# Proteome of untreated primary human astrocytes grown in a transwell blood-brain barrier co-culture [1-234 of 3984]

Primary human astrocytes were grown on the underside of a porous transwell membrane, with primary human brain microvascular endothelial cells seeded on the upper side, to model the blood-brain barrier in vitro. This page covers the astrocytes from untreated co-cultures, which served as controls for lipopolysaccharide exposure. Proteins were quantified by data-independent acquisition mass spectrometry against a spectral library built from astrocyte lysates.

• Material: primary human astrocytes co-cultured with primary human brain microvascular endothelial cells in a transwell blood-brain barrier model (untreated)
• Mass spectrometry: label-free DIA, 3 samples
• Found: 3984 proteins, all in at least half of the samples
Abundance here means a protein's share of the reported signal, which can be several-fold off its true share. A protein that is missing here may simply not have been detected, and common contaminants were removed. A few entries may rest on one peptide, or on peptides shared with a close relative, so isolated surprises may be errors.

| gene | protein | share (%) |
| --- | --- | --- |
| ACTA2 | Actin, aortic smooth muscle | 4.1 |
| VIM | Vimentin | 3.1 |
| H4C1 | Histone H4 | 2 |
| ACTB/ACTG1 | Actin, cytoplasmic 1 | 1.9 |
| PKM | Pyruvate kinase PKM | 1.8 |
| H2AZ1/H2AZ2 | Histone H2A.Z | 1.4 |
| TUBB4B | Tubulin beta-4B chain | 1.3 |
| H3C1/H3-3A/H3-4/… | Histone H3.1 | 1.1 |
| EEF1A1 | Elongation factor 1-alpha 1 | 1.1 |
| S100A6 | Protein S100-A6 | 1.1 |
| GAPDH | Glyceraldehyde-3-phosphate dehydrogenase | 0.89 |
| ANXA2 | Annexin A2 | 0.76 |
| TUBA1A | Tubulin alpha-1A chain | 0.6 |
| H2BC12/H2BC12L/H2BC5/… | Histone H2B type 1-K | 0.55 |
| ACTN1 | Alpha-actinin-1 | 0.54 |
| LDHA | L-lactate dehydrogenase A chain | 0.54 |
| HSPA1A/HSPA1B | Heat shock 70 kDa protein 1A | 0.51 |
| MIF | Macrophage migration inhibitory factor | 0.49 |
| HSP90AB1 | Heat shock protein HSP 90-beta | 0.48 |
| RDX | Radixin | 0.47 |
| LGALS1 | Galectin-1 | 0.47 |
| ENO1 | Alpha-enolase | 0.43 |
| ANXA5 | Annexin A5 | 0.43 |
| MYH9 | Myosin-9 | 0.41 |
| TUBB6 | Tubulin beta-6 chain | 0.4 |
| MYL6 | Myosin light polypeptide 6 | 0.39 |
| HSPA8 | Heat shock cognate 71 kDa protein | 0.37 |
| EEF2 | Elongation factor 2 | 0.36 |
| PRDX1 | Peroxiredoxin-1 | 0.36 |
| ANXA1 | Annexin A1 | 0.31 |
| PDIA3 | Protein disulfide-isomerase A3 | 0.31 |
| HSPA5 | Endoplasmic reticulum chaperone BiP | 0.3 |
| CALR | Calreticulin | 0.29 |
| PPIA | Peptidyl-prolyl cis-trans isomerase A | 0.28 |
| TRAP1 | Heat shock protein 75 kDa, mitochondrial | 0.27 |
| UCHL1 | Ubiquitin carboxyl-terminal hydrolase isozyme L1 | 0.27 |
| YWHAB | 14-3-3 protein beta/alpha | 0.26 |
| ATP5F1A | ATP synthase F(1) complex subunit alpha, mitochondrial | 0.26 |
| MYL6B | Myosin light chain 6B | 0.26 |
| HSP90AA1 | Heat shock protein HSP 90-alpha | 0.26 |
| TPM2 | Tropomyosin beta chain | 0.26 |
| HSP90B1 | Endoplasmin | 0.25 |
| LMNA | Prelamin-A/C | 0.25 |
| TPI1 | Triosephosphate isomerase | 0.25 |
| RACK1 | Small ribosomal subunit protein RACK1 | 0.25 |
| RPS3 | Small ribosomal subunit protein uS3 | 0.24 |
| FLNA | Filamin-A | 0.23 |
| SLC25A5 | ADP/ATP translocase 2 | 0.23 |
| TUBB | Tubulin beta chain | 0.22 |
| NME2 | Nucleoside diphosphate kinase B | 0.22 |
| DPYSL3 | Dihydropyrimidinase-related protein 3 | 0.22 |
| TAGLN2 | Transgelin-2 | 0.22 |
| RPS18 | Small ribosomal subunit protein uS13 | 0.22 |
| PRDX6 | Peroxiredoxin-6 | 0.22 |
| MYL12B/MYL12A | Myosin regulatory light chain 12B | 0.21 |
| LDHB | L-lactate dehydrogenase B chain | 0.21 |
| RPS15A | Small ribosomal subunit protein uS8 | 0.21 |
| PFN1 | Profilin-1 | 0.21 |
| VCL | Vinculin | 0.21 |
| ALDOA | Fructose-bisphosphate aldolase A | 0.2 |
| POTEF | POTE ankyrin domain family member F | 0.2 |
| ENO2 | Gamma-enolase | 0.2 |
| HSPE1 | 10 kDa heat shock protein, mitochondrial | 0.2 |
| YWHAZ | 14-3-3 protein zeta/delta | 0.2 |
| RPS9 | Small ribosomal subunit protein uS4 | 0.2 |
| EFTUD2 | 116 kDa U5 small nuclear ribonucleoprotein component | 0.19 |
| CLTC | Clathrin heavy chain 1 | 0.19 |
| MDH2 | Malate dehydrogenase, mitochondrial | 0.19 |
| TAGLN | Transgelin | 0.19 |
| RPS27A | Ubiquitin-ribosomal protein eS31 fusion protein | 0.19 |
| PPIB | Peptidyl-prolyl cis-trans isomerase B | 0.19 |
| EIF4A1 | Eukaryotic initiation factor 4A-I | 0.18 |
| GFAP | Glial fibrillary acidic protein | 0.18 |
| P4HB | Protein disulfide-isomerase | 0.18 |
| VCP | Transitional endoplasmic reticulum ATPase | 0.18 |
| HNRNPA2B1 | Heterogeneous nuclear ribonucleoproteins A2/B1 | 0.18 |
| RPL15 | Large ribosomal subunit protein eL15 | 0.18 |
| HNRNPK | Heterogeneous nuclear ribonucleoprotein K | 0.18 |
| HSPB1 | Heat shock protein beta-1 | 0.17 |
| CLIC1 | Chloride intracellular channel protein 1 | 0.17 |
| RPS25 | Small ribosomal subunit protein eS25 | 0.17 |
| MSN | Moesin | 0.17 |
| FLNB | Filamin-B | 0.16 |
| RPL6 | Large ribosomal subunit protein eL6 | 0.16 |
| WDR1 | WD repeat-containing protein 1 | 0.16 |
| ANXA6 | Annexin A6 | 0.16 |
| XPNPEP3 | Xaa-Pro aminopeptidase 3 | 0.15 |
| PLD3 | 5'-3' exonuclease PLD3 | 0.15 |
| RPS28 | Small ribosomal subunit protein eS28 | 0.15 |
| TUBB2A | Tubulin beta-2A chain | 0.15 |
| RPL18 | Large ribosomal subunit protein eL18 | 0.15 |
| RPL13 | Large ribosomal subunit protein eL13 | 0.15 |
| NES | Nestin | 0.15 |
| ARPC4 | Actin-related protein 2/3 complex subunit 4 | 0.15 |
| CFL2 | Cofilin-2 | 0.15 |
| RPSA | Small ribosomal subunit protein uS2 | 0.14 |
| PCBP2 | Poly(rC)-binding protein 2 | 0.14 |
| RPL14 | Large ribosomal subunit protein eL14 | 0.14 |
| TMSB4X | Thymosin beta-4 | 0.14 |
| PRDX2 | Peroxiredoxin-2 | 0.14 |
| HNRNPC | Heterogeneous nuclear ribonucleoproteins C1/C2 | 0.14 |
| PYGB | Glycogen phosphorylase, brain form | 0.14 |
| ITGB1 | Integrin beta-1 | 0.14 |
| PDIA6 | Protein disulfide-isomerase A6 | 0.14 |
| RPL29 | Large ribosomal subunit protein eL29 | 0.14 |
| HSPA9 | Stress-70 protein, mitochondrial | 0.14 |
| CALU | Calumenin | 0.14 |
| HSPD1 | 60 kDa heat shock protein, mitochondrial | 0.14 |
| RPL27A | Large ribosomal subunit protein uL15 | 0.14 |
| CKAP4 | Cytoskeleton-associated protein 4 | 0.14 |
| SLC25A3 | Solute carrier family 25 member 3 | 0.14 |
| RPL30 | Large ribosomal subunit protein eL30 | 0.13 |
| RAC1 | Ras-related C3 botulinum toxin substrate 1 | 0.13 |
| RPS4X | Small ribosomal subunit protein eS4, X isoform | 0.13 |
| RAN | GTP-binding nuclear protein Ran | 0.13 |
| CRMP1 | Dihydropyrimidinase-related protein 1 | 0.13 |
| RPL23 | Large ribosomal subunit protein uL14 | 0.13 |
| GANAB | Neutral alpha-glucosidase AB | 0.13 |
| GSTP1 | Glutathione S-transferase P | 0.13 |
| ATP5MG | ATP synthase F(0) complex subunit g, mitochondrial | 0.13 |
| RPS8 | Small ribosomal subunit protein eS8 | 0.13 |
| RPS3A | Small ribosomal subunit protein eS1 | 0.13 |
| RPL12 | Large ribosomal subunit protein uL11 | 0.13 |
| CCT3 | T-complex protein 1 subunit gamma | 0.13 |
| RPS13 | Small ribosomal subunit protein uS15 | 0.12 |
| NCL | Nucleolin | 0.12 |
| FLNC | Filamin-C | 0.12 |
| EZR | Ezrin | 0.12 |
| LAMP1 | Lysosome-associated membrane glycoprotein 1 | 0.12 |
| CALD1 | Caldesmon | 0.12 |
| ATP5F1B | ATP synthase F(1) complex subunit beta, mitochondrial | 0.12 |
| YWHAG | 14-3-3 protein gamma | 0.12 |
| PLEC | Plectin | 0.12 |
| RPL3 | Large ribosomal subunit protein uL3 | 0.12 |
| TUBB3 | Tubulin beta-3 chain | 0.12 |
| RTN4 | Reticulon-4 | 0.11 |
| PYGM | Glycogen phosphorylase, muscle form | 0.11 |
| RPS6 | Small ribosomal subunit protein eS6 | 0.11 |
| RPL10A | Large ribosomal subunit protein uL1 | 0.11 |
| TPM4 | Tropomyosin alpha-4 chain | 0.11 |
| CFL1 | Cofilin-1 | 0.11 |
| AHCY | Adenosylhomocysteinase | 0.11 |
| FSCN1 | Fascin | 0.11 |
| RPLP2 | Large ribosomal subunit protein P2 | 0.11 |
| EEF1G | Elongation factor 1-gamma | 0.11 |
| RPS14 | Small ribosomal subunit protein uS11 | 0.11 |
| CCT8 | T-complex protein 1 subunit theta | 0.11 |
| FAU | Ubiquitin-like FUBI-ribosomal protein eS30 fusion protein | 0.11 |
| FN1 | Fibronectin | 0.1 |
| RPL22 | Large ribosomal subunit protein eL22 | 0.1 |
| PEBP1 | Phosphatidylethanolamine-binding protein 1 | 0.1 |
| DDOST | Dolichyl-diphosphooligosaccharide--protein glycosyltransferase 48 kDa subunit | 0.1 |
| RPS16 | Small ribosomal subunit protein uS9 | 0.1 |
| SEC11B | Putative signal peptidase complex catalytic subunit SEC11B | 0.1 |
| RPLP0 | Large ribosomal subunit protein uL10 | 0.1 |
| RPS19 | Small ribosomal subunit protein eS19 | 0.1 |
| RPL31 | Large ribosomal subunit protein eL31 | 0.1 |
| RAB11B | Ras-related protein Rab-11B | 0.1 |
| TCP1 | T-complex protein 1 subunit alpha | 0.1 |
| GSTO1 | Glutathione S-transferase omega-1 | 0.1 |
| RPS20 | Small ribosomal subunit protein uS10 | 0.1 |
| RAB7A | Ras-related protein Rab-7a | 0.1 |
| RPS2 | Small ribosomal subunit protein uS5 | 0.1 |
| CAPN2 | Calpain-2 catalytic subunit | 0.1 |
| PRDX3 | Thioredoxin-dependent peroxide reductase, mitochondrial | 0.1 |
| SERPINH1 | Serpin H1 | 0.1 |
| RPN1 | Dolichyl-diphosphooligosaccharide--protein glycosyltransferase subunit 1 | 0.1 |
| RPL7 | Large ribosomal subunit protein uL30 | 0.099 |
| RPS12 | Small ribosomal subunit protein eS12 | 0.099 |
| SYNCRIP | Heterogeneous nuclear ribonucleoprotein Q | 0.099 |
| PGD | 6-phosphogluconate dehydrogenase, decarboxylating | 0.099 |
| RPL5 | Large ribosomal subunit protein uL18 | 0.098 |
| MMP14 | Matrix metalloproteinase-14 | 0.098 |
| PABPC1 | Polyadenylate-binding protein 1 | 0.098 |
| CCT4 | T-complex protein 1 subunit delta | 0.096 |
| GDI2 | Rab GDP dissociation inhibitor beta | 0.096 |
| TUBA4B | Tubulin-like protein alpha-4B | 0.095 |
| PGK1 | Phosphoglycerate kinase 1 | 0.095 |
| RPL26/RPL26L1 | Large ribosomal subunit protein uL24 | 0.095 |
| ACLY | ATP-citrate synthase | 0.094 |
| HNRNPU | Heterogeneous nuclear ribonucleoprotein U | 0.093 |
| UBA1 | Ubiquitin-like modifier-activating enzyme 1 | 0.092 |
| CD59 | CD59 glycoprotein | 0.091 |
| VDAC2 | Non-selective voltage-gated ion channel VDAC2 | 0.09 |
| STIP1 | Stress-induced-phosphoprotein 1 | 0.09 |
| SH3BGRL3 | SH3 domain-binding glutamic acid-rich-like protein 3 | 0.09 |
| MYL9 | Myosin regulatory light polypeptide 9 | 0.089 |
| EEF1D | Elongation factor 1-delta | 0.089 |
| DYNLL1 | Dynein light chain 1, cytoplasmic | 0.089 |
| DPYSL2 | Dihydropyrimidinase-related protein 2 | 0.089 |
| PDIA4 | Protein disulfide-isomerase A4 | 0.088 |
| ITGA3 | Integrin alpha-3 | 0.088 |
| PGAM1 | Phosphoglycerate mutase 1 | 0.088 |
| TLN1 | Talin-1 | 0.088 |
| PHB1 | Prohibitin 1 | 0.087 |
| YWHAQ | 14-3-3 protein theta | 0.087 |
| ILF2 | Interleukin enhancer-binding factor 2 | 0.086 |
| PTMS | Parathymosin | 0.086 |
| RPS26 | Small ribosomal subunit protein eS26 | 0.086 |
| TKT | Transketolase | 0.085 |
| SRSF3 | Serine/arginine-rich splicing factor 3 | 0.084 |
| CCT2 | T-complex protein 1 subunit beta | 0.084 |
| SRSF1 | Serine/arginine-rich splicing factor 1 | 0.083 |
| RNH1 | Ribonuclease inhibitor | 0.083 |
| CAPNS1 | Calpain small subunit 1 | 0.083 |
| TUBB2B | Tubulin beta-2B chain | 0.083 |
| HNRNPDL | Heterogeneous nuclear ribonucleoprotein D-like | 0.083 |
| CD44 | CD44 antigen | 0.082 |
| FABP5 | Fatty acid-binding protein 5 | 0.082 |
| UBE2N | Ubiquitin-conjugating enzyme E2 N | 0.082 |
| CTSD | Cathepsin D | 0.081 |
| YWHAE | 14-3-3 protein epsilon | 0.081 |
| CORO1C | Coronin-1C | 0.079 |
| RPL19 | Large ribosomal subunit protein eL19 | 0.079 |
| G6PD | Glucose-6-phosphate 1-dehydrogenase | 0.079 |
| CAP1 | Adenylyl cyclase-associated protein 1 | 0.079 |
| EXOC3L4 | Exocyst complex component 3-like protein 4 | 0.078 |
| MAP1B | Microtubule-associated protein 1B | 0.078 |
| CTSB | Cathepsin B | 0.078 |
| PHB2 | Prohibitin-2 | 0.077 |
| CS | Citrate synthase, mitochondrial | 0.077 |
| ACTR3 | Actin-related protein 3 | 0.077 |
| COTL1 | Coactosin-like protein | 0.076 |
| ARPC5 | Actin-related protein 2/3 complex subunit 5 | 0.075 |
| RPS5 | Small ribosomal subunit protein uS7 | 0.075 |
| NPM1 | Nucleophosmin | 0.075 |
| CKB | Creatine kinase B-type | 0.075 |
| ACTN4 | Alpha-actinin-4 | 0.074 |
| ATP1A1 | Sodium/potassium-transporting ATPase subunit alpha-1 | 0.074 |
| TUFM | Elongation factor Tu, mitochondrial | 0.073 |
| PSMA6 | Proteasome subunit alpha type-6 | 0.073 |
| H2AC4/H2AC11/H2AC7/… | Histone H2A type 1-B/E | 0.073 |
| VDAC1 | Non-selective voltage-gated ion channel VDAC1 | 0.073 |
| RPL4 | Large ribosomal subunit protein uL4 | 0.073 |

The most abundant proteins are cytoskeletal (smooth muscle actin, vimentin, cytoplasmic actin, tubulins, alpha-actinin-1, myosin-9), together with histones, glycolytic enzymes and chaperones, as expected for proliferating cultured cells. High vimentin and smooth muscle actin are typical of astrocytes adapted to culture, which take on a reactive, fibroblast-like character. Some endothelial proteins may be present because the two cell types sit on opposite faces of the same membrane. Values are each protein's share of the total measured intensity, not absolute amounts.